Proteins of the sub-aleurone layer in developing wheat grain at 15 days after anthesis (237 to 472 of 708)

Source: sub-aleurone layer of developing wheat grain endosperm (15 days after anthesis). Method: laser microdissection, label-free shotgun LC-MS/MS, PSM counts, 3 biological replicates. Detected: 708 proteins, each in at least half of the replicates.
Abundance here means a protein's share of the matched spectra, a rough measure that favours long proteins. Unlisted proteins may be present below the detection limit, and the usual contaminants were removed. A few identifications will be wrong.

Rank,Id,Name,Amount (%)
237,A0A1D5WBY1,Uncharacterized protein,0.11
238,A0A1D6CY87,Uncharacterized protein,0.11
239,A0A1D5WWH1,Uncharacterized protein,0.11
240,A0A1D5V9L9,Uncharacterized protein,0.11
241,W5BP23,Uncharacterized protein,0.11
242,TRAES_3BF052000020CFD_c1,PB1 domain-containing protein,0.1
243,A0A1D5XF28,Uncharacterized protein,0.099
244,A0A1D5XV37,Uncharacterized protein,0.099
245,A0A1D5RUP2,Nucleoside diphosphate kinase,0.099
246,A0A1D5T0X2,Uncharacterized protein,0.099
247,A0A1D5Y368,Uncharacterized protein,0.099
248,A0A1D5Z6D4,Uncharacterized protein,0.099
249,LOC123051872,Alpha/beta hydrolase fold-3 domain-containing protein,0.099
250,A0A1D5Y0P8,Translocase of chloroplast,0.099
251,W5I5X1,Uncharacterized protein,0.099
252,A0A1D5T7L9,Uncharacterized protein,0.099
253,eIF3g,Eukaryotic translation initiation factor 3 subunit G,0.099
254,A0A1D5X8T9,Uncharacterized protein,0.098
255,A0A1D6A860,Uncharacterized protein,0.098
256,A0A1D5UGI3,Uncharacterized protein,0.098
257,W5F6Q2,Uncharacterized protein,0.098
258,A0A1D6D1Q0,Uncharacterized protein,0.098
259,A0A1D5TFM6,Uncharacterized protein,0.098
260,A0A1D5SHM0,Uncharacterized protein,0.098
261,A0A1D5YR68,Uncharacterized protein,0.098
262,PURA,"Adenylosuccinate synthetase, chloroplastic",0.098
263,A0A1D6S2X2,Uncharacterized protein,0.098
264,TaSAG8,3-ketoacyl-CoA thiolase-like protein,0.098
265,A0A1D6SDX1,Uncharacterized protein,0.098
266,A0A1D6BM40,Uncharacterized protein,0.098
267,A0A1D6RJF3,Uncharacterized protein,0.098
268,W5BPQ7,Uncharacterized protein,0.098
269,W5FYH5,Uncharacterized protein,0.098
270,A0A1D5VJZ9,Uncharacterized protein,0.098
271,LOC123061720,60S ribosomal protein L18a,0.098
272,A0A1D6RFP2,Uncharacterized protein,0.098
273,A0A1D5V3H4,Uncharacterized protein,0.098
274,W5EU16,Cysteine proteinase inhibitor,0.098
275,A0A1D5SNH7,Uncharacterized protein,0.098
276,A0A1D5ZGS2,Uncharacterized protein,0.098
277,A0A1D5W8I7,Uncharacterized protein,0.098
278,W5ASI9,Uncharacterized protein,0.098
279,A0A1D5YJS8,Uncharacterized protein,0.098
280,A0A1D5SA32,Uncharacterized protein,0.098
281,A0A1D5S422,Uncharacterized protein,0.098
282,A0A1D5YF58,Lysine--tRNA ligase,0.098
283,W5E6S4,Uncharacterized protein,0.098
284,A0A1D5S955,Uncharacterized protein,0.097
285,A0A1D5XB89,Uncharacterized protein,0.097
286,A0A1D5YYQ5,Uncharacterized protein,0.097
287,A0A1D5SQU7,V-type proton ATPase subunit C,0.097
288,A0A096UL74,Diacylglycerol kinase,0.097
289,A0A1D5ZPQ0,Mitochondrial Rho GTPase,0.097
290,A0A1D5V8Z6,Uncharacterized protein,0.085
291,A0A1D5U1A3,Uncharacterized protein,0.085
292,A0A1D5UER2,RuvB-like helicase,0.085
293,A0A1D6B1D1,Uncharacterized protein,0.085
294,A0A1D5RUK0,Coatomer subunit gamma,0.085
295,A0A1D5ZZJ8,Uncharacterized protein,0.085
296,A0A1D5TAJ5,Uncharacterized protein,0.085
297,A0A1D6CWR2,Uncharacterized protein,0.084
298,A0A1D6DE65,Threonine dehydratase,0.084
299,A0A1D6DEM6,Uncharacterized protein,0.084
300,LOC123149003,T-complex protein 1 subunit alpha,0.084
301,A0A1D5Y4R6,Non-specific serine/threonine protein kinase,0.084
302,LOC123139912,SNARE,0.084
303,Gli-1,Gamma-gliadin,0.084
304,A0A1D5XFF9,Uncharacterized protein,0.084
305,A0A1D5W7E9,Phosphotransferase,0.084
306,A0A1D5Y818,Uncharacterized protein,0.084
307,A0A1D5SI36,Proteasome subunit beta type,0.084
308,A0A1D5V7R4,Phosphotransferase,0.084
309,A0A1D5XQ87,Alanine--tRNA ligase,0.084
310,A0A1D6A4N1,Uncharacterized protein,0.084
311,W5FQG6,40S ribosomal protein S26,0.084
312,W4ZZ38,Uncharacterized protein,0.084
313,TRAES_3BF069400020CFD_c1,Uncharacterized protein,0.084
314,W4ZTR7,Proteasome subunit beta type,0.084
315,W5CNH7,Uncharacterized protein,0.084
316,A0A1D5Z541,Uncharacterized protein,0.084
317,A0A1D5W2X6,Uncharacterized protein,0.084
318,A0A1D5Y8D8,Uncharacterized protein,0.084
319,A0A1D5TJN2,Uncharacterized protein,0.084
320,PFP-BETA,Pyrophosphate--fructose 6-phosphate 1-phosphotransferase subunit beta,0.084
321,W5B855,Uncharacterized protein,0.084
322,A0A1D5X245,Uncharacterized protein,0.084
323,A0A1D5XEW1,Proteasome subunit alpha type,0.084
324,A0A1D5YYC3,Uncharacterized protein,0.084
325,A0A1D6C1Y5,Uncharacterized protein,0.084
326,A0A1D5XQV1,Fructose-bisphosphate aldolase,0.084
327,A0A1D5VIX9,Uncharacterized protein,0.084
328,A0A1D5XUI4,Uncharacterized protein,0.084
329,A0A1D5SLH1,Uncharacterized protein,0.084
330,A0A1D5ZN88,Uncharacterized protein,0.084
331,A0A1D6RDT6,Uncharacterized protein,0.084
332,A0A1D5YTC3,Uncharacterized protein,0.084
333,LOC123052083,40S ribosomal protein SA,0.084
334,A0A1D6CH72,Uncharacterized protein,0.084
335,A0A1D5WMC6,Phosphotransferase,0.084
336,A0A1D5TVK5,Uncharacterized protein,0.084
337,A0A1D6CJD7,Uncharacterized protein,0.084
338,A0A1D5SNU7,Uncharacterized protein,0.084
339,A0A1D5XGN9,Uncharacterized protein,0.084
340,A0A1D5WA93,Uncharacterized protein,0.084
341,A0A1D5X7C5,Protein disulfide-isomerase,0.084
342,A0A1D6BD27,Uncharacterized protein,0.084
343,A0A1D5RWU1,Uncharacterized protein,0.084
344,W5FH41,Eukaryotic translation initiation factor 3 subunit C,0.084
345,A0A1D5ST70,Uncharacterized protein,0.084
346,A0A1D5RQU8,DNA helicase,0.084
347,A0A1D5RV99,Uncharacterized protein,0.084
348,A0A1D5ZXA5,Uncharacterized protein,0.084
349,A0A1D6CST6,Phosphoglycerate kinase,0.084
350,A0A1D6AAQ2,Elongation factor Tu,0.084
351,A0A1D5ZBG0,Uncharacterized protein,0.084
352,A0A1D6RZI6,Uncharacterized protein,0.084
353,A0A1D5Z9X7,Uncharacterized protein,0.084
354,A0A1D6B3S5,Uncharacterized protein,0.084
355,A0A1D5V5P1,Uncharacterized protein,0.084
356,A0A1D5VVN9,Uncharacterized protein,0.084
357,A0A1D5SW06,Phospho-2-dehydro-3-deoxyheptonate aldolase,0.084
358,P08823,"RuBisCO large subunit-binding protein subunit alpha, chloroplastic",0.084
359,W5B3S8,Uncharacterized protein,0.084
360,A0A1D6BYN3,Uncharacterized protein,0.084
361,W5H3N4,Proteasome subunit alpha type,0.084
362,A0A1D5U5J4,Uncharacterized protein,0.084
363,ACT-1,Actin,0.083
364,A0A1D5Z0L3,Mitochondrial Rho GTPase,0.083
365,A0A1D6ABW2,Uncharacterized protein,0.083
366,P08489,"Glutenin, high molecular weight subunit PW212",0.072
367,A0A1D5SWQ8,Uncharacterized protein,0.072
368,A0A1D5TJX7,Uncharacterized protein,0.071
369,A0A1D5Y2H8,Uncharacterized protein,0.071
370,A0A1D5YXC6,Uncharacterized protein,0.071
371,A0A1D6DLT8,Uncharacterized protein,0.071
372,A0A1D5ZTV0,Uncharacterized protein,0.071
373,A0A1D6AX61,Peroxidase,0.071
374,A0A1D5VLL6,Uncharacterized protein,0.071
375,A0A1D6DMS2,Uncharacterized protein,0.071
376,A0A1D5W7D7,Uncharacterized protein,0.071
377,A0A1D5T0R1,Uncharacterized protein,0.071
378,A0A1D5WV40,Uncharacterized protein,0.071
379,A0A1D6BVK1,Uncharacterized protein,0.071
380,W5G6L7,Uncharacterized protein,0.071
381,A0A1D5ZHV2,Uncharacterized protein,0.071
382,W5DX68,Arogenate dehydratase,0.071
383,A0A1D5W2P2,Uncharacterized protein,0.071
384,A0A1D5W9W3,Pyruvate kinase,0.071
385,A0A1D5W9K7,Uncharacterized protein,0.071
386,A0A1D5UH15,Uncharacterized protein,0.071
387,A0A1D5TS16,Uncharacterized protein,0.071
388,A0A1D6AXG8,Uncharacterized protein,0.071
389,W5ARG6,Glutamate dehydrogenase,0.071
390,A0A1D5VHJ2,Uncharacterized protein,0.071
391,W5GAC6,Annexin,0.071
392,A0A1D5Y2T1,Coatomer subunit alpha,0.071
393,A0A1D5WWI8,Uncharacterized protein,0.071
394,A0A1D5YI27,Uncharacterized protein,0.071
395,LOC123097498,40S ribosomal protein S21,0.071
396,W5H3B0,Uncharacterized protein,0.071
397,W5FY62,Glucose-6-phosphate isomerase,0.071
398,A0A1D5XVG2,Uncharacterized protein,0.071
399,A0A1D6BLJ0,Uncharacterized protein,0.071
400,A0A1D5W5U9,Uncharacterized protein,0.071
401,A0A1D5V4H4,Uncharacterized protein,0.071
402,A0A1D6APV3,Uncharacterized protein,0.071
403,A0A1D5YAL8,Uncharacterized protein,0.071
404,A0A1D5RQA0,Uncharacterized protein,0.071
405,A0A1D6AIH2,Uncharacterized protein,0.071
406,A0A1D6C2C1,Uncharacterized protein,0.071
407,A0A1D6S992,Uncharacterized protein,0.071
408,A0A1D6DKR9,Uncharacterized protein,0.071
409,A0A1D5VT74,Fructose-bisphosphate aldolase,0.071
410,W5F377,Polyadenylate-binding protein,0.071
411,A0A1D5V0M2,Uncharacterized protein,0.071
412,A0A1D6CVD4,Glycosyltransferases,0.071
413,A0A1D5VJV5,Uncharacterized protein,0.071
414,A0A1D5RXL0,Uncharacterized protein,0.071
415,A0A1D5ZTK8,Uncharacterized protein,0.07
416,A0A1D6S1X0,Uncharacterized protein,0.07
417,W5GUD5,Uncharacterized protein,0.07
418,A0A1D5XQ16,Uncharacterized protein,0.07
419,A0A1D5TKT7,Uncharacterized protein,0.07
420,A0A1D5UT81,Uncharacterized protein,0.07
421,A0A1D5UH86,Uncharacterized protein,0.07
422,A0A1D5TI83,Uncharacterized protein,0.07
423,A0A1D6RDS0,Uncharacterized protein,0.07
424,A0A1D5TLB5,Pyruvate kinase,0.07
425,A0A1D6AC93,DNA helicase,0.07
426,LOC123105296,Endoplasmic reticulum vesicle transporter C-terminal domain-containing protein,0.07
427,A0A1D6BJ78,Uncharacterized protein,0.07
428,TUBA-5D,Tubulin alpha chain,0.07
429,A0A1D5S042,Uncharacterized protein,0.07
430,A0A1D5WPC4,Uncharacterized protein,0.07
431,A0A1D6DCS1,Uncharacterized protein,0.07
432,W5FR58,Uncharacterized protein,0.07
433,A0A1D6BVL3,Uncharacterized protein,0.07
434,A0A1D5WX26,Uncharacterized protein,0.07
435,A0A1D5V2Y6,Uncharacterized protein,0.07
436,A0A1D6BPN9,T-complex protein 1 subunit delta,0.07
437,LOC123188239,SEC7 domain-containing protein,0.069
438,A0A1D5X2B3,Uncharacterized protein,0.069
439,A0A1D6SCX2,Sucrose synthase,0.069
440,A0A1D6RU08,Uncharacterized protein,0.058
441,A0A1D6BLG1,Uncharacterized protein,0.057
442,A0A1D6RW71,Uncharacterized protein,0.057
443,A0A1D6RWH3,Uncharacterized protein,0.057
444,A0A1D6D6X1,Uncharacterized protein,0.057
445,A0A1D5XSG3,Aminopeptidase,0.057
446,A0A1D5VKD4,Uncharacterized protein,0.057
447,A0A1D5S0J2,Uncharacterized protein,0.057
448,A0A1D5UV94,Uncharacterized protein,0.057
449,A0A1D5VHJ6,Uncharacterized protein,0.057
450,A0A1D6D2A0,Uncharacterized protein,0.057
451,A0A1D6CVN2,Polyadenylate-binding protein,0.057
452,A0A1D6CRM7,Uncharacterized protein,0.057
453,A0A1D5YCY0,Methyltransferase,0.057
454,A0A1D5YN78,Serine/threonine-protein phosphatase,0.057
455,P12782,"Phosphoglycerate kinase, chloroplastic",0.057
456,A0A1D5RVB3,Phosphotransferase,0.057
457,A0A1D6RK75,Uncharacterized protein,0.057
458,A0A1D5X433,Uncharacterized protein,0.057
459,A0A1D5XXY5,Uncharacterized protein,0.057
460,A0A1D5YV33,Uncharacterized protein,0.057
461,A0A1D6CLB0,Uncharacterized protein,0.057
462,A0A1D6RVU9,Uncharacterized protein,0.057
463,W5FAL7,Uncharacterized protein,0.057
464,A0A1D5V7B4,Uncharacterized protein,0.056
465,A0A1D6D6A1,Uncharacterized protein,0.056
466,W5DXJ4,Uncharacterized protein,0.056
467,A0A1D5TE37,Uncharacterized protein,0.056
468,W5ALZ8,Uncharacterized protein,0.056
469,W5AC26,Uncharacterized protein,0.056
470,A0A1D5WN94,Beta-adaptin-like protein,0.056
471,A0A096ULP5,Uncharacterized protein,0.056
472,A0A1D6C4H9,Uncharacterized protein,0.056